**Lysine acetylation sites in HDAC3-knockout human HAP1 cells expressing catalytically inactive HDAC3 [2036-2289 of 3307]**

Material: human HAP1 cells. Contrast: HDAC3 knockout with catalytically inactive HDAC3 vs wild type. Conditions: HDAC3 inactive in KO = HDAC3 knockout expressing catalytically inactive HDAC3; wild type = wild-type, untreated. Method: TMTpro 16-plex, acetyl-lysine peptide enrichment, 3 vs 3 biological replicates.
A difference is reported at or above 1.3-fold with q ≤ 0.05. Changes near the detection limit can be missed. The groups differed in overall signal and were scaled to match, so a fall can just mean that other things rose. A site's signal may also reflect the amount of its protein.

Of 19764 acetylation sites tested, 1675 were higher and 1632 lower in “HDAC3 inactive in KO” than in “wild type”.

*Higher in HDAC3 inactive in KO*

| gene | residue | protein id | protein name | factor |
| --- | --- | --- | --- | --- |
| RSL1D1 | K33 | O76021 | Ribosomal L1 domain-containing protein 1 | 1.5× |
| CLIC1 | K13 | O00299 | Chloride intracellular channel protein 1 | 1.5× |
| PHF6 | K112 | Q8IWS0 | PHD finger protein 6 | 1.5× |
| KIF20B | K799 | Q96Q89 | Kinesin-like protein KIF20B | 1.5× |
| CANX | K170 | P27824 | Calnexin | 1.5× |
| ACSL3 | K96 | O95573 | Fatty acid CoA ligase Acsl3 | 1.5× |
| CEBPZ | K211 | Q03701 | CCAAT/enhancer-binding protein zeta | 1.5× |
| G3BP1 | K376 | Q13283 | Ras GTPase-activating protein-binding protein 1 | 1.5× |
| DOCK1 | K1222 | Q14185 | Dedicator of cytokinesis protein 1 | 1.5× |
| MRPL47 | K144 | Q9HD33 | Large ribosomal subunit protein uL29m | 1.5× |
| RPF2 | K83 | Q9H7B2 | Ribosome production factor 2 homolog | 1.5× |
| FTSJ3 | K214 | Q8IY81 | pre-rRNA 2'-O-ribose RNA methyltransferase FTSJ3 | 1.5× |
| PES1 | K68 | O00541 | Pescadillo homolog | 1.5× |
| MYBBP1A | K341 | Q9BQG0 | Myb-binding protein 1A | 1.5× |
| MED4 | K55 | Q9NPJ6 | Mediator of RNA polymerase II transcription subunit 4 | 1.5× |
| ZC3H13 | K573 | Q5T200 | Zinc finger CCCH domain-containing protein 13 | 1.5× |
| PDCD11 | K412 | Q14690 | Protein RRP5 homolog | 1.5× |
| SNRPB | K57 | P14678 | Small nuclear ribonucleoprotein-associated proteins B and B' | 1.5× |
| ZNF594 | K23 | Q96JF6 | Zinc finger protein 594 | 1.5× |
| PPM1E | K9 | Q8WY54 | Protein phosphatase 1E | 1.5× |
| ZC3H13 | K1544 | Q5T200 | Zinc finger CCCH domain-containing protein 13 | 1.5× |
| PELP1 | K495 | Q8IZL8 | Proline-, glutamic acid- and leucine-rich protein 1 | 1.5× |
| HEATR1 | K2036 | Q9H583 | HEAT repeat-containing protein 1 | 1.5× |
| MDN1 | K2656 | Q9NU22 | Midasin | 1.5× |
| ZMYND8 | K627 | Q9ULU4 | MYND-type zinc finger-containing chromatin reader ZMYND8 | 1.5× |
| ACSL3 | K679 | O95573 | Fatty acid CoA ligase Acsl3 | 1.5× |
| EHMT2 | K920 | Q96KQ7 | Histone-lysine N-methyltransferase EHMT2 | 1.5× |
| ANLN | K475 | Q9NQW6 | Anillin | 1.5× |
| UTP6 | K295 | Q9NYH9 | U3 small nucleolar RNA-associated protein 6 homolog | 1.5× |
| MPP2 | K340 | Q14168 | MAGUK p55 subfamily member 2 | 1.5× |
| GAR1 | K94 | Q9NY12 | H/ACA ribonucleoprotein complex subunit 1 | 1.5× |
| FNBP4 | K654 | Q8N3X1 | Formin-binding protein 4 | 1.5× |
| PDZRN3 | K712 | Q9UPQ7 | E3 ubiquitin-protein ligase PDZRN3 | 1.5× |
| RAI1 | K833 | Q7Z5J4 | Retinoic acid-induced protein 1 | 1.5× |
| NASP | K163 | P49321 | Nuclear autoantigenic sperm protein | 1.5× |
| SEC16A | K1313 | O15027 | Protein transport protein Sec16A | 1.5× |
| PDCD11 | K560 | Q14690 | Protein RRP5 homolog | 1.5× |
| CENPF | K2779 | P49454 | Centromere protein F | 1.5× |
| NSUN5 | K155 | Q96P11 | 28S rRNA (cytosine-C(5))-methyltransferase | 1.5× |
| RLF | K1346 | Q13129 | Zinc finger protein Rlf | 1.5× |
| ACAD11 | K683 | Q709F0 | Acyl-CoA dehydrogenase family member 11 | 1.5× |
| PRPF6 | K573 | O94906 | Pre-mRNA-processing factor 6 | 1.5× |
| PNN | K437 | Q9H307 | Pinin | 1.5× |
| CTTN | K235 | Q14247 | Src substrate cortactin | 1.5× |
| MCM5 | K273 | P33992 | DNA replication licensing factor MCM5 | 1.5× |
| ABT1 | K40 | Q9ULW3 | Activator of basal transcription 1 | 1.5× |
| MTHFD1L | K189 | Q6UB35 | Monofunctional C1-tetrahydrofolate synthase, mitochondrial | 1.5× |
| RIOK3 | K290 | O14730 | Serine/threonine-protein kinase RIO3 | 1.5× |
| ZBTB24 | K487 | O43167 | Zinc finger and BTB domain-containing protein 24 | 1.5× |
| GGA3 | K100 | Q9NZ52 | ADP-ribosylation factor-binding protein GGA3 | 1.5× |
| STRN4 | K711 | Q9NRL3 | Striatin-4 | 1.5× |
| ZNF12 | K295 | P17014 | Zinc finger protein 12 | 1.5× |
| LRRFIP1 | K314 | Q32MZ4 | Leucine-rich repeat flightless-interacting protein 1 | 1.5× |
| RAI1 | K1093 | Q7Z5J4 | Retinoic acid-induced protein 1 | 1.5× |
| NCOR2 | K1469 | Q9Y618 | Nuclear receptor corepressor 2 | 1.5× |
| VMP1 | K245 | Q96GC9 | Vacuole membrane protein 1 | 1.5× |
| NOP16 | K138 | Q9Y3C1 | Nucleolar protein 16 | 1.5× |
| CDC6 | K151 | Q99741 | Cell division control protein 6 homolog | 1.5× |
| POLDIP3 | K332 | Q9BY77 | Polymerase delta-interacting protein 3 | 1.5× |
| HNRNPL | K475 | P14866 | Heterogeneous nuclear ribonucleoprotein L | 1.5× |
| PQBP1 | K116 | O60828 | Polyglutamine-binding protein 1 | 1.5× |
| ARID2 | K1241 | Q68CP9 | AT-rich interactive domain-containing protein 2 | 1.5× |
| TPX2 | K512 | Q9ULW0 | Targeting protein for Xklp2 | 1.5× |
| TAF4B | K179 | Q92750 | Transcription initiation factor TFIID subunit 4B | 1.5× |
| GNL2 | K408 | Q13823 | Nucleolar GTP-binding protein 2 | 1.5× |
| DDX21 | K110 | Q9NR30 | Nucleolar RNA helicase 2 | 1.5× |
| DDX5 | K197 | P17844 | Probable ATP-dependent RNA helicase DDX5 | 1.5× |
| YTHDC1 | K408 | Q96MU7 | YTH domain-containing protein 1 | 1.5× |
| ATAD2 | K609 | Q6PL18 | ATPase family AAA domain-containing protein 2 | 1.5× |
| N4BP2 | K817 | Q86UW6 | NEDD4-binding protein 2 | 1.5× |
| YTHDF2 | K193 | Q9Y5A9 | YTH domain-containing family protein 2 | 1.5× |
| RIF1 | K1524 | Q5UIP0 | Telomere-associated protein RIF1 | 1.5× |
| RBM19 | K297 | Q9Y4C8 | Probable RNA-binding protein 19 | 1.5× |
| ZMYM3 | K640 | Q14202 | Zinc finger MYM-type protein 3 | 1.5× |
| MYBBP1A | K1036 | Q9BQG0 | Myb-binding protein 1A | 1.5× |
| MCM6 | K744 | Q14566 | DNA replication licensing factor MCM6 | 1.5× |
| ZMYM4 | K474 | Q5VZL5 | Zinc finger MYM-type protein 4 | 1.5× |
| NKRF | K50 | O15226 | NF-kappa-B-repressing factor | 1.5× |
| SHTN1 | K568 | A0MZ66 | Shootin-1 | 1.5× |
| VGLL3 | K44 | A8MV65 | Transcription cofactor vestigial-like protein 3 | 1.5× |
| RAI1 | K988 | Q7Z5J4 | Retinoic acid-induced protein 1 | 1.5× |
| EYA3 | K13 | Q99504 | Protein phosphatase EYA3 | 1.5× |
| CASP8AP2 | K1427 | Q9UKL3 | CASP8-associated protein 2 | 1.5× |
| PSIP1 | K524 | O75475 | PC4 and SFRS1-interacting protein | 1.5× |
| RPL4 | K374 | P36578 | Large ribosomal subunit protein uL4 | 1.5× |
| ZMYM2 | K430 | Q9UBW7 | Zinc finger MYM-type protein 2 | 1.5× |
| DDX17 | K428 | Q92841 | Probable ATP-dependent RNA helicase DDX17 | 1.5× |
| GPATCH8 | K143 | Q9UKJ3 | G patch domain-containing protein 8 | 1.5× |
| ZYX | K24 | Q15942 | Zyxin | 1.5× |
| MYH10 | K1219 | P35580 | Myosin-10 | 1.5× |
| U2SURP | K829 | O15042 | U2 snRNP-associated SURP motif-containing protein | 1.5× |
| ARID1B | K1987 | Q8NFD5 | AT-rich interactive domain-containing protein 1B | 1.5× |
| HNRNPAB | K82 | Q99729 | Heterogeneous nuclear ribonucleoprotein A/B | 1.5× |
| RRS1 | K253 | Q15050 | Ribosome biogenesis regulatory protein homolog | 1.5× |
| ZNF281 | K315 | Q9Y2X9 | Zinc finger protein 281 | 1.5× |
| MDK | K87 | P21741 | Midkine | 1.5× |
| NFX1 | K707 | Q12986 | Transcriptional repressor NF-X1 | 1.5× |
| PRPF8 | K1300 | Q6P2Q9 | Pre-mRNA-processing-splicing factor 8 | 1.5× |
| HEATR1 | K2072 | Q9H583 | HEAT repeat-containing protein 1 | 1.5× |
| BRD4 | K431 | O60885 | Bromodomain-containing protein 4 | 1.5× |
| CDK11B | K225 | P21127 | Cyclin-dependent kinase 11B | 1.5× |
| POLR1E | K134 | Q9GZS1 | DNA-directed RNA polymerase I subunit RPA49 | 1.5× |
| SF3A2 | K101 | Q15428 | Splicing factor 3A subunit 2 | 1.5× |
| GTPBP4 | K181 | Q9BZE4 | GTP-binding protein 4 | 1.5× |
| MDC1 | K472 | Q14676 | Mediator of DNA damage checkpoint protein 1 | 1.5× |
| PHF20 | K205 | Q9BVI0 | PHD finger protein 20 | 1.5× |
| CENPF | K2919 | P49454 | Centromere protein F | 1.5× |
| SEPTIN9 | K320 | Q9UHD8 | Septin-9 | 1.5× |
| TLE3 | K225 | Q04726 | Transducin-like enhancer protein 3 | 1.5× |
| PDCD11 | K504 | Q14690 | Protein RRP5 homolog | 1.5× |
| LASP1 | K205 | Q14847 | LIM and SH3 domain protein 1 | 1.5× |
| MYH10 | K979 | P35580 | Myosin-10 | 1.5× |
| CBX5 | K154 | P45973 | Chromobox protein homolog 5 | 1.5× |
| CENPF | K2771 | P49454 | Centromere protein F | 1.5× |
| PHF3 | K566 | Q92576 | PHD finger protein 3 | 1.5× |
| CDCA8 | K263 | Q53HL2 | Borealin | 1.5× |
| MYH10 | K817 | P35580 | Myosin-10 | 1.5× |
| LRPPRC | K1332 | P42704 | Leucine-rich PPR motif-containing protein, mitochondrial | 1.5× |
| RPF2 | K298 | Q9H7B2 | Ribosome production factor 2 homolog | 1.5× |
| RRP12 | K960 | Q5JTH9 | RRP12-like protein | 1.5× |
| CBX3 | K103 | Q13185 | Chromobox protein homolog 3 | 1.5× |
| KMT2C | K1772 | Q8NEZ4 | Histone-lysine N-methyltransferase 2C | 1.5× |
| GIGYF2 | K736 | Q6Y7W6 | GRB10-interacting GYF protein 2 | 1.5× |
| THRAP3 | K705 | Q9Y2W1 | Thyroid hormone receptor-associated protein 3 | 1.5× |
| BRD3 | K690 | Q15059 | Bromodomain-containing protein 3 | 1.5× |
| SPECC1L | K39 | Q69YQ0 | Cytospin-A | 1.4× |
| HNRNPC | K157 | P07910 | Heterogeneous nuclear ribonucleoproteins C1/C2 | 1.4× |

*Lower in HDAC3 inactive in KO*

| symbol | residue | protein id | protein | factor |
| --- | --- | --- | --- | --- |
| ACLY | K635 | P53396 | ATP-citrate synthase | 1.4× |
| DPYSL5 | K115 | Q9BPU6 | Dihydropyrimidinase-related protein 5 | 1.4× |
| DTYMK | K86 | P23919 | Thymidylate kinase | 1.4× |
| EZR | K357 | P15311 | Ezrin | 1.4× |
| AARSD1 | K230 | Q9BTE6 | Alanyl-tRNA editing protein Aarsd1 | 1.4× |
| L2HGDH | K383 | Q9H9P8 | L-2-hydroxyglutarate dehydrogenase, mitochondrial | 1.4× |
| APAF1 | K679 | O14727 | Apoptotic protease-activating factor 1 | 1.4× |
| CCT6A | K381 | P40227 | T-complex protein 1 subunit zeta | 1.4× |
| ADSS2 | K125 | P30520 | Adenylosuccinate synthetase isozyme 2 | 1.4× |
| ABCE1 | K431 | P61221 | ATP-binding cassette sub-family E member 1 | 1.4× |
| PAICS | K17 | P22234 | Bifunctional phosphoribosylaminoimidazole carboxylase/phosphoribosylaminoimidazole succinocarboxamide synthetase | 1.4× |
| TXLNG | K162 | Q9NUQ3 | Gamma-taxilin | 1.4× |
| GET3 | K38 | O43681 | ATPase GET3 | 1.4× |
| FASN | K436 | P49327 | Fatty acid synthase | 1.4× |
| C11orf54 | K174 | Q9H0W9 | Ester hydrolase C11orf54 | 1.4× |
| PKM | K261 | P14618 | Pyruvate kinase PKM | 1.4× |
| RCHY1 | K36 | Q96PM5 | RING finger and CHY zinc finger domain-containing protein 1 | 1.4× |
| PPIA | K28 | P62937 | Peptidyl-prolyl cis-trans isomerase A | 1.4× |
| RNPEP | K555 | Q9H4A4 | Aminopeptidase B | 1.4× |
| VPS35 | K659 | Q96QK1 | Vacuolar protein sorting-associated protein 35 | 1.4× |
| CLIC4 | K106 | Q9Y696 | Chloride intracellular channel protein 4 | 1.4× |
| COA6 | K80 | Q5JTJ3 | Cytochrome c oxidase assembly factor 6 homolog | 1.4× |
| TXLNG | K191 | Q9NUQ3 | Gamma-taxilin | 1.4× |
| PSMA7 | K157 | O14818 | Proteasome subunit alpha type-7 | 1.4× |
| AIFM1 | K255 | O95831 | Apoptosis-inducing factor 1, mitochondrial | 1.4× |
| GSTO1 | K143 | P78417 | Glutathione S-transferase omega-1 | 1.4× |
| CYCS | K100 | P99999 | Cytochrome c | 1.4× |
| GAPVD1 | K1198 | Q14C86 | GTPase-activating protein and VPS9 domain-containing protein 1 | 1.4× |
| JMJD6 | K145 | Q6NYC1 | Bifunctional arginine demethylase and lysyl-hydroxylase JMJD6 | 1.4× |
| MARCKS | K165 | P29966 | Myristoylated alanine-rich C-kinase substrate | 1.4× |
| COPS4 | K200 | Q9BT78 | COP9 signalosome complex subunit 4 | 1.4× |
| IMPA1 | K61 | P29218 | Inositol monophosphatase 1 | 1.4× |
| IDH3B | K114 | O43837 | Isocitrate dehydrogenase [NAD] subunit beta, mitochondrial | 1.4× |
| USO1 | K677 | O60763 | General vesicular transport factor p115 | 1.4× |
| EEF1D | K15 | P29692 | Elongation factor 1-delta | 1.4× |
| IPO5 | K1059 | O00410 | Importin-5 | 1.4× |
| AIFM1 | K244 | O95831 | Apoptosis-inducing factor 1, mitochondrial | 1.4× |
| RRM2 | K204 | P31350 | Ribonucleoside-diphosphate reductase subunit M2 | 1.4× |
| MANF | K157 | P55145 | Mesencephalic astrocyte-derived neurotrophic factor | 1.4× |
| DYNC1LI1 | K94 | Q9Y6G9 | Cytoplasmic dynein 1 light intermediate chain 1 | 1.4× |
| UBE2V2 | K66 | Q15819 | Ubiquitin-conjugating enzyme E2 variant 2 | 1.4× |
| KIF5B | K627 | P33176 | Kinesin-1 heavy chain | 1.4× |
| EZR | K162 | P15311 | Ezrin | 1.4× |
| CCT2 | K230 | P78371 | T-complex protein 1 subunit beta | 1.4× |
| PFDN5 | K124 | Q99471 | Prefoldin subunit 5 | 1.4× |
| HSP90AA1 | K245 | P07900 | Heat shock protein HSP 90-alpha | 1.4× |
| PCNP | K32 | Q8WW12 | PEST proteolytic signal-containing nuclear protein | 1.4× |
| YWHAQ | K27 | P27348 | 14-3-3 protein theta | 1.4× |
| PITPNB | K44 | P48739 | Phosphatidylinositol transfer protein beta isoform | 1.4× |
| BPNT2 | K235 | Q9NX62 | Golgi-resident adenosine 3',5'-bisphosphate 3'-phosphatase | 1.4× |
| VCL | K1020 | P18206 | Vinculin | 1.4× |
| MRPL17 | K98 | Q9NRX2 | Large ribosomal subunit protein bL17m | 1.4× |
| MAT2A | K81 | P31153 | S-adenosylmethionine synthase isoform type-2 | 1.4× |
| CDK5 | K74 | Q00535 | Cyclin-dependent kinase 5 | 1.4× |
| LIG4 | K609 | P49917 | DNA ligase 4 | 1.4× |
| ARFGAP2 | K105 | Q8N6H7 | ADP-ribosylation factor GTPase-activating protein 2 | 1.4× |
| AIFM1 | K337 | O95831 | Apoptosis-inducing factor 1, mitochondrial | 1.4× |
| CREBBP | K1014 | Q92793 | CREB-binding protein | 1.4× |
| METTL2B | K66 | Q6P1Q9 | tRNA N(3)-cytidine methyltransferase METTL2B | 1.4× |
| WARS1 | K253 | P23381 | Tryptophan--tRNA ligase, cytoplasmic | 1.4× |
| DCTN6 | K178 | O00399 | Dynactin subunit 6 | 1.4× |
| IPO5 | K436 | O00410 | Importin-5 | 1.4× |
| NPEPPS | K293 | P55786 | Puromycin-sensitive aminopeptidase | 1.4× |
| LMAN2 | K125 | Q12907 | Vesicular integral-membrane protein VIP36 | 1.4× |
| KIAA1143 | K36 | Q96AT1 | Uncharacterized protein KIAA1143 | 1.4× |
| TOMM40 | K351 | O96008 | Mitochondrial import receptor subunit TOM40 homolog | 1.4× |
| TIPRL | K140 | O75663 | TIP41-like protein | 1.4× |
| SPTBN1 | K401 | Q01082 | Spectrin beta chain, non-erythrocytic 1 | 1.4× |
| YWHAQ | K85 | P27348 | 14-3-3 protein theta | 1.4× |
| EEF2 | K42 | P13639 | Elongation factor 2 | 1.4× |
| GPI | K12 | P06744 | Glucose-6-phosphate isomerase | 1.4× |
| PDLIM1 | K198 | O00151 | PDZ and LIM domain protein 1 | 1.4× |
| PEG10 | K291 | Q86TG7 | Retrotransposon-derived protein PEG10 | 1.4× |
| ATP1A3 | K44 | P13637 | Sodium/potassium-transporting ATPase subunit alpha-3 | 1.4× |
| CPNE3 | K184 | O75131 | Copine-3 | 1.4× |
| OCIAD1 | K104 | Q9NX40 | OCIA domain-containing protein 1 | 1.4× |
| PSMA4 | K246 | P25789 | Proteasome subunit alpha type-4 | 1.4× |
| IMMT | K211 | Q16891 | MICOS complex subunit MIC60 | 1.4× |
| NUDT11 | K142 | Q96G61 | Diphosphoinositol polyphosphate phosphohydrolase 3-beta | 1.4× |
| ADK | K162 | P55263 | Adenosine kinase | 1.4× |
| MKLN1 | K319 | Q9UL63 | Muskelin | 1.4× |
| SMC4 | K343 | Q9NTJ3 | Structural maintenance of chromosomes protein 4 | 1.4× |
| DCK | K245 | P27707 | Deoxycytidine kinase | 1.4× |
| DBI | K55 | P07108 | Acyl-CoA-binding protein | 1.4× |
| BRK1 | K53 | Q8WUW1 | Protein BRICK1 | 1.4× |
| RB1 | K279 | P06400 | Retinoblastoma-associated protein | 1.4× |
| EPRS1 | K1326 | P07814 | Bifunctional glutamate/proline--tRNA ligase | 1.4× |
| GAPDH | K263 | P04406 | Glyceraldehyde-3-phosphate dehydrogenase | 1.4× |
| ITGA2 | K261 | P17301 | Integrin alpha-2 | 1.4× |
| PPAT | K62 | Q06203 | Amidophosphoribosyltransferase | 1.4× |
| IMPDH2 | K511 | P12268 | Inosine-5'-monophosphate dehydrogenase 2 | 1.4× |
| PSMA7 | K52 | O14818 | Proteasome subunit alpha type-7 | 1.4× |
| ESD | K278 | P10768 | S-formylglutathione hydrolase | 1.4× |
| FMR1 | K74 | Q06787 | Fragile X messenger ribonucleoprotein 1 | 1.4× |
| SDHA | K615 | P31040 | Succinate dehydrogenase [ubiquinone] flavoprotein subunit, mitochondrial | 1.4× |
| CACYBP | K19 | Q9HB71 | Calcyclin-binding protein | 1.4× |
| ARPC1A | K36 | Q92747 | Actin-related protein 2/3 complex subunit 1A | 1.4× |
| VARS1 | K432 | P26640 | Valine--tRNA ligase | 1.4× |
| CASP7 | K99 | P55210 | Caspase-7 | 1.4× |
| ACO2 | K723 | Q99798 | Aconitate hydratase, mitochondrial | 1.4× |
| OCIAD1 | K72 | Q9NX40 | OCIA domain-containing protein 1 | 1.4× |
| EZR | K60 | P15311 | Ezrin | 1.4× |
| ALDH4A1 | K93 | P30038 | Delta-1-pyrroline-5-carboxylate dehydrogenase, mitochondrial | 1.4× |
| GOT1 | K378 | P17174 | Aspartate aminotransferase, cytoplasmic | 1.4× |
| SPTAN1 | K2349 | Q13813 | Spectrin alpha chain, non-erythrocytic 1 | 1.4× |
| SPTAN1 | K2127 | Q13813 | Spectrin alpha chain, non-erythrocytic 1 | 1.4× |
| RPS18 | K78 | P62269 | Small ribosomal subunit protein uS13 | 1.4× |
| PDCD6IP | K60 | Q8WUM4 | Programmed cell death 6-interacting protein | 1.4× |
| EEF1B2 | K66 | P24534 | Elongation factor 1-beta | 1.4× |
| LARS1 | K654 | Q9P2J5 | Leucine--tRNA ligase, cytoplasmic | 1.4× |
| RPS7 | K169 | P62081 | Small ribosomal subunit protein eS7 | 1.4× |
| ALDOA | K330 | P04075 | Fructose-bisphosphate aldolase A | 1.4× |
| ADI1 | K45 | Q9BV57 | Acireductone dioxygenase | 1.4× |
| IMPDH2 | K257 | P12268 | Inosine-5'-monophosphate dehydrogenase 2 | 1.4× |
| CCT5 | K502 | P48643 | T-complex protein 1 subunit epsilon | 1.4× |
| TRMT6 | K488 | Q9UJA5 | tRNA (adenine(58)-N(1))-methyltransferase non-catalytic subunit TRM6 | 1.4× |
| TRIM25 | K508 | Q14258 | E3 ubiquitin/ISG15 ligase TRIM25 | 1.4× |
| THOP1 | K229 | P52888 | Thimet oligopeptidase | 1.4× |
| DBR1 | K250 | Q9UK59 | Lariat debranching enzyme | 1.4× |
| KNL1 | K1069 | Q8NG31 | Outer kinetochore KNL1 complex subunit KNL1 | 1.4× |
| FAM120A | K673 | Q9NZB2 | Constitutive coactivator of PPAR-gamma-like protein 1 | 1.4× |
| TXN2 | K106 | Q99757 | Thioredoxin, mitochondrial | 1.4× |
| EIF3A | K45 | Q14152 | Eukaryotic translation initiation factor 3 subunit A | 1.4× |
| SNCA | K32 | P37840 | Alpha-synuclein | 1.4× |
| RPL29 | K56 | P47914 | Large ribosomal subunit protein eL29 | 1.4× |
| RACK1 | K130 | P63244 | Small ribosomal subunit protein RACK1 | 1.4× |
| VCL | K830 | P18206 | Vinculin | 1.4× |